Oryza sativa LOC_Os12g38170 Os12g0569500 protein [Q2QND6]

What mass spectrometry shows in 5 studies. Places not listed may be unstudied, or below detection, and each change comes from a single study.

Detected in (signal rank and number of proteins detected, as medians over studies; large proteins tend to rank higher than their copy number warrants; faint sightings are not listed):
- leaf (Oryza sativa with Schizotetranychus oryzae)	no. 26 of 510 (1 study)
- leaf	no. 920 of 4500 (4 studies, 95 to 4200)
- leaf (Oryza sativa with Magnaporthe oryzae)	no. 1000 of 2300 (1 study)
- shoot	no. 2200 of 4300 (1 study)
- shoot (Oryza sativa with Rhizoctonia solani)	no. 2500 of 4300 (1 study)

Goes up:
- leaves of greenhouse-grown Oryza sativa cv. Nipponbare plants; Schizotetranychus oryzae infestation vs control: 2.6× (n=3)